## Uncharacterized oxidoreductase YhxD (yhxD), Bacillus subtilis

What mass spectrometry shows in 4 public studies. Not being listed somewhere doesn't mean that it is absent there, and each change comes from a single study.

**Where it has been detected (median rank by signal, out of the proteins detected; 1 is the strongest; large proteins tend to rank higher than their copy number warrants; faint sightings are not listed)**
pellicle biofilm  #1000 of 2500 (1 study)
cultured cells  #1100 of 2200 (1 study)

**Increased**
Bacillus subtilis strain 168 (KM0) cells grown in mineral salt medium | 75 g/L surfactin (10 min) vs untreated | 2.7-fold (n=3)
Bacillus subtilis PY79 wild-type cells | 3% ethanol (60 min) vs untreated | 250-fold (n=3)
Bacillus subtilis PY79 cells with stop codons in rsbRA and rsbS and deletion of other stressosome components | 3% ethanol (60 min) vs untreated, in rsbRA/rsbS stop-codon strain | quantified only in Stop ethanol (n=3)
Bacillus subtilis cultures grown in LB medium at 37 °C | 15 min at 54 °C vs before heat shock, wild type | 7.7-fold (n=3)
Bacillus subtilis cultures grown in LB medium at 37 °C | 30 min at 54 °C vs before heat shock, wild type | 12-fold (n=3)
Bacillus subtilis cultures grown in LB medium at 37 °C | 60 min at 54 °C vs before heat shock, wild type | 7.3-fold (n=3)
Bacillus subtilis cultures grown in LB medium at 37 °C | 15 min at 54 °C vs before heat shock, ymcA deletion | 14-fold (n=3); this study has 2 more such comparisons
Bacillus subtilis 168 cells grown in LB | transition phase vs late exponential phase, wild type | 4.4-fold (n=4)
Bacillus subtilis 168 cells grown in LB | transition phase vs late exponential phase, (p)ppGpp0 mutant | 20-fold (n=4)

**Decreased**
Bacillus subtilis cultures grown in LB medium at 37 °C | ymcA deletion vs wild type, before heat shock | 4.6-fold (n=3)
pellicle biofilm of Bacillus subtilis NCIB 3610 | 20 h vs 8 h of biofilm growth | 5.1-fold (n=3)
pellicle biofilm of Bacillus subtilis NCIB 3610 | 32 h vs 8 h of biofilm growth | 4.3-fold (n=3)